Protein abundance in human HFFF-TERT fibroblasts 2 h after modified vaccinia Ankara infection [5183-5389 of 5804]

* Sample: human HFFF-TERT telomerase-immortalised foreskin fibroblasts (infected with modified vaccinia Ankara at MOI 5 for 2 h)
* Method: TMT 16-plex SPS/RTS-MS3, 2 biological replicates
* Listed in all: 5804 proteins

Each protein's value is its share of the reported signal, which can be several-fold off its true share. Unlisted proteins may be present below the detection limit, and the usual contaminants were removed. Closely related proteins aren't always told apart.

* MRPL57 Large ribosomal subunit protein mL63 | 12 ppm
* PRKACA cAMP-dependent protein kinase catalytic subunit alpha | 12 ppm
* PARG Poly(ADP-ribose) glycohydrolase | 12 ppm
* STN1 CST complex subunit STN1 | 12 ppm
* MED7 Mediator of RNA polymerase II transcription subunit 7 | 12 ppm
* SESTD1 SEC14 domain and spectrin repeat-containing protein 1 | 12 ppm
* HTRA2 Serine protease HTRA2, mitochondrial | 12 ppm
* SCML2 Sex comb on midleg-like protein 2 | 12 ppm
* TMEM120A Transmembrane protein 120A | 12 ppm
* PARD3 Partitioning defective 3 homolog | 12 ppm
* RC3H1 Roquin-1 | 12 ppm
* TBPL1 TATA box-binding protein-like 1 | 12 ppm
* GALNT10 Polypeptide N-acetylgalactosaminyltransferase 10 | 12 ppm
* NSMCE4A Non-structural maintenance of chromosomes element 4 homolog A | 12 ppm
* HEXIM1 Protein HEXIM1 | 12 ppm
* MIER1 Mesoderm induction early response protein 1 | 12 ppm
* SULF1 Extracellular sulfatase Sulf-1 | 12 ppm
* DNAH6 Dynein axonemal heavy chain 6 | 12 ppm
* KIFAP3 Kinesin-associated protein 3 | 12 ppm
* PPP1R3D Protein phosphatase 1 regulatory subunit 3D | 12 ppm
* POT1 Protection of telomeres protein 1 | 12 ppm
* TULP3 Tubby-related protein 3 | 12 ppm
* HIVEP2 Transcription factor HIVEP2 | 12 ppm
* PRKCI Protein kinase C iota type | 12 ppm
* GPATCH4 G patch domain-containing protein 4 | 12 ppm
* POGLUT1 Protein O-glucosyltransferase 1 | 12 ppm
* TYW1 S-adenosyl-L-methionine-dependent tRNA 4-demethylwyosine synthase TYW1 | 12 ppm
* FDX1 Adrenodoxin, mitochondrial | 12 ppm
* DTWD1 tRNA-uridine aminocarboxypropyltransferase 1 | 12 ppm
* RPP40 Ribonuclease P protein subunit p40 | 12 ppm
* LRWD1 Leucine-rich repeat and WD repeat-containing protein 1 | 12 ppm
* FLAD1 FAD synthase | 12 ppm
* NACAD NAC-alpha domain-containing protein 1 | 12 ppm
* METTL9 Protein-L-histidine N-pros-methyltransferase | 12 ppm
* BICD1 Protein bicaudal D homolog 1 | 12 ppm
* MTX3 Metaxin-3 | 12 ppm
* BRMS1 Breast cancer metastasis-suppressor 1 | 12 ppm
* BIRC5 Baculoviral IAP repeat-containing protein 5 | 12 ppm
* SCD5 Stearoyl-CoA desaturase 5 | 12 ppm
* MANEA Glycoprotein endo-alpha-1,2-mannosidase | 12 ppm
* JAM3 Junctional adhesion molecule C | 12 ppm
* JUN Transcription factor Jun | 12 ppm
* LMF2 Lipase maturation factor 2 | 12 ppm
* UBE2J2 Ubiquitin-conjugating enzyme E2 J2 | 12 ppm
* SELENOM Selenoprotein M | 12 ppm
* PDE6D Retinal rod rhodopsin-sensitive cGMP 3',5'-cyclic phosphodiesterase subunit delta | 12 ppm
* GGNBP2 Gametogenetin-binding protein 2 | 12 ppm
* ARID4B AT-rich interactive domain-containing protein 4B | 12 ppm
* RPS6KA5 Ribosomal protein S6 kinase alpha-5 | 12 ppm
* ALPK2 Alpha-protein kinase 2 | 12 ppm
* CARNMT1 Carnosine N-methyltransferase | 12 ppm
* PEX5 Peroxisomal targeting signal 1 receptor | 12 ppm
* SLC25A16 Solute carrier family 25 member 16 | 12 ppm
* CRTC1 CREB-regulated transcription coactivator 1 | 12 ppm
* USF2 Upstream stimulatory factor 2 | 12 ppm
* BCL9L B-cell CLL/lymphoma 9-like protein | 12 ppm
* XIAP E3 ubiquitin-protein ligase XIAP | 12 ppm
* RAD54L2 Helicase ARIP4 | 12 ppm
* PAXIP1 PAX-interacting protein 1 | 12 ppm
* RAB6C Ras-related protein Rab-6C | 12 ppm
* THEM4 Acyl-coenzyme A thioesterase THEM4 | 12 ppm
* SPG11 Spatacsin | 12 ppm
* RDH14 Retinol dehydrogenase 14 | 12 ppm
* TEPSIN AP-4 complex accessory subunit Tepsin | 12 ppm
* IDUA Alpha-L-iduronidase | 12 ppm
* GTF2E2 Transcription initiation factor IIE subunit beta | 12 ppm
* RRP8 Ribosomal RNA-processing protein 8 | 12 ppm
* FER Tyrosine-protein kinase Fer | 12 ppm
* ROBO2 Roundabout homolog 2 | 12 ppm
* FBXO28 F-box only protein 28 | 12 ppm
* ZFC3H1 Zinc finger C3H1 domain-containing protein | 12 ppm
* UBE2Q1 Ubiquitin-conjugating enzyme E2 Q1 | 12 ppm
* STX17 Syntaxin-17 | 12 ppm
* TRPC4 Short transient receptor potential channel 4 | 11 ppm
* KAT8 Histone acetyltransferase KAT8 | 11 ppm
* GRAMD1B Protein Aster-B | 11 ppm
* MTPAP Poly(A) RNA polymerase, mitochondrial | 11 ppm
* ARMC10 Armadillo repeat-containing protein 10 | 11 ppm
* ZEB2 Zinc finger E-box-binding homeobox 2 | 11 ppm
* EEF1AKMT2 EEF1A lysine methyltransferase 2 | 11 ppm
* DDX55 ATP-dependent RNA helicase DDX55 | 11 ppm
* AZI2 5-azacytidine-induced protein 2 | 11 ppm
* ALG13 UDP-N-acetylglucosamine transferase subunit ALG13 | 11 ppm
* PLAUR Urokinase plasminogen activator surface receptor | 11 ppm
* TBC1D12 TBC1 domain family member 12 | 11 ppm
* SUN1 SUN domain-containing protein 1 | 11 ppm
* ETV6 Transcription factor ETV6 | 11 ppm
* ADO 2-aminoethanethiol dioxygenase | 11 ppm
* HECW2 E3 ubiquitin-protein ligase HECW2 | 11 ppm
* CPEB2 Cytoplasmic polyadenylation element-binding protein 2 | 11 ppm
* TGS1 Trimethylguanosine synthase | 11 ppm
* MLKL Mixed lineage kinase domain-like protein | 11 ppm
* SCAPER S phase cyclin A-associated protein in the endoplasmic reticulum | 11 ppm
* POLE DNA polymerase epsilon catalytic subunit A | 11 ppm
* POGK Pogo transposable element with KRAB domain | 11 ppm
* MEN1 Menin | 11 ppm
* DOK1 Docking protein 1 | 11 ppm
* PCIF1 mRNA (2'-O-methyladenosine-N(6)-)-methyltransferase | 11 ppm
* KYAT1 Kynurenine--oxoglutarate transaminase 1 | 11 ppm
* TRIM5 Tripartite motif-containing protein 5 | 11 ppm
* IVNS1ABP Influenza virus NS1A-binding protein | 11 ppm
* NSMCE2 E3 SUMO-protein ligase NSE2 | 11 ppm
* SUDS3 Sin3 histone deacetylase corepressor complex component SDS3 | 11 ppm
* ACBD7 Acyl-CoA-binding domain-containing protein 7 | 11 ppm
* FAM83G Protein FAM83G | 11 ppm
* RBM34 RNA-binding protein 34 | 11 ppm
* MEA1 Male-enhanced antigen 1 | 11 ppm
* CEP128 Centrosomal protein of 128 kDa | 11 ppm
* MRPL42 Large ribosomal subunit protein mL42 | 11 ppm
* ENTPD6 Ectonucleoside triphosphate diphosphohydrolase 6 | 11 ppm
* ANGPTL2 Angiopoietin-related protein 2 | 11 ppm
* ISYNA1 Inositol-3-phosphate synthase 1 | 11 ppm
* ZMYM1 Zinc finger MYM-type protein 1 | 11 ppm
* THAP11 THAP domain-containing protein 11 | 11 ppm
* BEND3 BEN domain-containing protein 3 | 11 ppm
* IGFBP3 Insulin-like growth factor-binding protein 3 | 11 ppm
* MVA143 Putative 30.8k protein from Vaccinia virus | 11 ppm
* NEURL4 Neuralized-like protein 4 | 11 ppm
* NRBF2 Nuclear receptor-binding factor 2 | 11 ppm
* TEP1 Telomerase protein component 1 | 11 ppm
* DHODH Dihydroorotate dehydrogenase (quinone), mitochondrial | 11 ppm
* TSPYL5 Testis-specific Y-encoded-like protein 5 | 11 ppm
* TOR4A Torsin-4A | 11 ppm
* AURKB Aurora kinase B | 11 ppm
* DDX31 ATP-dependent DNA helicase DDX31 | 11 ppm
* CENPQ Centromere protein Q | 11 ppm
* TMEM237 Transmembrane protein 237 | 11 ppm
* MED30 Mediator of RNA polymerase II transcription subunit 30 | 11 ppm
* GTF3C6 General transcription factor 3C polypeptide 6 | 11 ppm
* TAF6L TAF6-like RNA polymerase II p300/CBP-associated factor-associated factor 65 kDa subunit 6L | 11 ppm
* OXNAD1 Oxidoreductase NAD-binding domain-containing protein 1 | 11 ppm
* WDFY3 WD repeat and FYVE domain-containing protein 3 | 11 ppm
* SMIM20 Small integral membrane protein 20 | 11 ppm
* DCXR L-xylulose reductase | 11 ppm
* CIAO3 Cytosolic iron-sulfur assembly component 3 | 11 ppm
* POLRMT DNA-directed RNA polymerase, mitochondrial | 11 ppm
* HSDL1 Inactive hydroxysteroid dehydrogenase-like protein 1 | 11 ppm
* F3 Tissue factor | 11 ppm
* SCYL3 Protein-associating with the carboxyl-terminal domain of ezrin | 11 ppm
* HDGFL3 Hepatoma-derived growth factor-related protein 3 | 11 ppm
* BOLA1 BolA-like protein 1 | 11 ppm
* ZFPL1 Zinc finger protein-like 1 | 10 ppm
* PMS2 Mismatch repair endonuclease PMS2 | 10 ppm
* NT5DC2 5'-nucleotidase domain-containing protein 2 | 10 ppm
* CDK9 Cyclin-dependent kinase 9 | 10 ppm
* IER3IP1 Immediate early response 3-interacting protein 1 | 10 ppm
* L2HGDH L-2-hydroxyglutarate dehydrogenase, mitochondrial | 10 ppm
* HAUS7 HAUS augmin-like complex subunit 7 | 10 ppm
* WDR13 WD repeat-containing protein 13 | 10 ppm
* ARRB2 Beta-arrestin-2 | 10 ppm
* TASP1 Threonine aspartase 1 | 10 ppm
* ANKS3 Ankyrin repeat and SAM domain-containing protein 3 | 10 ppm
* RAMAC RNA guanine-N7 methyltransferase activating subunit | 10 ppm
* RRP36 Ribosomal RNA processing protein 36 homolog | 10 ppm
* TK2 Thymidine kinase 2, mitochondrial | 10 ppm
* HRAS GTPase HRas | 10 ppm
* PAIP2 Polyadenylate-binding protein-interacting protein 2 | 10 ppm
* CSNK1G3 Casein kinase I isoform gamma-3 | 10 ppm
* MVA155 Membrane glycoprotein from Vaccinia virus | 10 ppm
* TIMM23B Mitochondrial import inner membrane translocase subunit Tim23B | 10 ppm
* NEPRO Nucleolus and neural progenitor protein | 10 ppm
* PPP4R3B Serine/threonine-protein phosphatase 4 regulatory subunit 3B | 10 ppm
* APPBP2 Amyloid protein-binding protein 2 | 10 ppm
* IDH3G Isocitrate dehydrogenase [NAD] subunit gamma, mitochondrial | 10 ppm
* COQ9 Ubiquinone biosynthesis protein COQ9, mitochondrial | 10 ppm
* CLIC6 Chloride intracellular channel protein 6 | 10 ppm
* FGD6 FYVE, RhoGEF and PH domain-containing protein 6 | 10 ppm
* CCDC71L Coiled-coil domain-containing protein 71L | 10 ppm
* PDZD11 PDZ domain-containing protein 11 | 10 ppm
* RFX5 DNA-binding protein RFX5 | 10 ppm
* METTL15 12S rRNA N(4)-cytidine methyltransferase METTL15 | 10 ppm
* SPOUT1 28S rRNA (uridine-N(3))-methyltransferase | 10 ppm
* SLC12A4 Solute carrier family 12 member 4 | 10 ppm
* SNX14 Sorting nexin-14 | 10 ppm
* DAD1 Dolichyl-diphosphooligosaccharide--protein glycosyltransferase subunit DAD1 | 10 ppm
* ACAP3 Arf-GAP with coiled-coil, ANK repeat and PH domain-containing protein 3 | 10 ppm
* PSD3 PH and SEC7 domain-containing protein 3 | 10 ppm
* ZCRB1 Zinc finger CCHC-type and RNA-binding motif-containing protein 1 | 10 ppm
* CROT Peroxisomal carnitine O-octanoyltransferase | 9.9 ppm
* SMARCD1 SWI/SNF-related matrix-associated actin-dependent regulator of chromatin subfamily D member 1 | 9.9 ppm
* ICE1 Little elongation complex subunit 1 | 9.9 ppm
* CENPN Centromere protein N | 9.9 ppm
* MED13 Mediator of RNA polymerase II transcription subunit 13 | 9.9 ppm
* NAT14 Probable N-acetyltransferase 14 | 9.9 ppm
* TTC17 Tetratricopeptide repeat protein 17 | 9.9 ppm
* GHDC GH3 domain-containing protein | 9.9 ppm
* CA8 Carbonic anhydrase-related protein | 9.9 ppm
* UIMC1 BRCA1-A complex subunit RAP80 | 9.8 ppm
* CYTH3 Cytohesin-3 | 9.8 ppm
* CMC2 COX assembly mitochondrial protein 2 homolog | 9.8 ppm
* MGAT2 Alpha-1,6-mannosyl-glycoprotein 2-beta-N-acetylglucosaminyltransferase | 9.8 ppm
* HGH1 Protein HGH1 homolog | 9.8 ppm
* LZTS2 Leucine zipper putative tumor suppressor 2 | 9.8 ppm
* RNF113A E3 ubiquitin-protein ligase RNF113A | 9.8 ppm
* PIP4P1 Type 1 phosphatidylinositol 4,5-bisphosphate 4-phosphatase | 9.8 ppm
* DEGS1 Sphingolipid delta(4)-desaturase DES1 | 9.7 ppm
* KMT2D Histone-lysine N-methyltransferase 2D | 9.7 ppm
* SGO1 Shugoshin 1 | 9.7 ppm
* TIMMDC1 Complex I assembly factor TIMMDC1, mitochondrial | 9.7 ppm
* ZNF579 Zinc finger protein 579 | 9.7 ppm
* MVA072 IBT-dependent protein from Vaccinia virus | 9.7 ppm
* HINT3 Adenosine 5'-monophosphoramidase HINT3 | 9.6 ppm
* RECQL5 ATP-dependent DNA helicase Q5 | 9.6 ppm
* NDUFA11 NADH dehydrogenase [ubiquinone] 1 alpha subcomplex subunit 11 | 9.6 ppm
* IQCB1 IQ calmodulin-binding motif-containing protein 1 | 9.5 ppm
* TAB2 TGF-beta-activated kinase 1 and MAP3K7-binding protein 2 | 9.5 ppm
* BGN Biglycan | 9.5 ppm